PME36 (Probable pectinesterase/pectinesterase inhibitor 36) in Arabidopsis thaliana

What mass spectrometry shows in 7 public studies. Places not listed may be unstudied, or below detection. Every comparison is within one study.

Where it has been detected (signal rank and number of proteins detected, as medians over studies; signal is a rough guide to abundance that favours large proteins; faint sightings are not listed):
seed  rank 290 of 1400 (3 studies, 170 to 310)
dry seed  rank 440 of 2800 (1 study)

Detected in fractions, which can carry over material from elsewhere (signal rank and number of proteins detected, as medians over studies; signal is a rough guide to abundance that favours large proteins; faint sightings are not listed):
seed, polysomes  rank 150 of 5300 (1 study)
seed, monosomes  rank 320 of 6300 (1 study)

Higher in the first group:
Cvi-0 vs Col-0, imbibed seeds, monosomal fraction — seeds of Arabidopsis thaliana accession Cvi-0 vs seeds of Arabidopsis thaliana accession Col-0 — 2.7-fold (n=3)
Cvi-0 vs Col-0, imbibed seeds, polysomal fraction — seeds of Arabidopsis thaliana accession Cvi-0 vs seeds of Arabidopsis thaliana accession Col-0 — 3.2-fold (n=3)

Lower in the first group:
48 h vs 26 h after imbibition — seeds of Arabidopsis thaliana Col-0 — 3.8-fold (n=3)
72 h vs 48 h after imbibition — seeds of Arabidopsis thaliana Col-0 — 4.6-fold (n=3)
imbibed (48 h) vs after-ripened seeds, monosomal fraction — seeds of Arabidopsis thaliana accession Col-0 — 6.5-fold (n=3)
imbibed (48 h) vs after-ripened seeds, monosomal fraction — seeds of Arabidopsis thaliana accession Cvi-0 — 1.9-fold (n=3)
24 h white light vs 0 h (etiolated) — whole seedlings of Arabidopsis thaliana Col-0 grown 3 days in the dark — 2.5-fold (n=3)
72 h white light vs 0 h (etiolated) — whole seedlings of Arabidopsis thaliana Col-0 grown 3 days in the dark — 7.8-fold (n=3)
96 h white light vs 0 h (etiolated) — whole seedlings of Arabidopsis thaliana Col-0 grown 3 days in the dark — 12-fold (n=3)
rof1 rof2 double mutant vs wild type, both at 22 °C — rof1 rof2 double mutant Arabidopsis thaliana seedlings vs wild-type Arabidopsis thaliana seedlings — quantified only in WT control (n=3)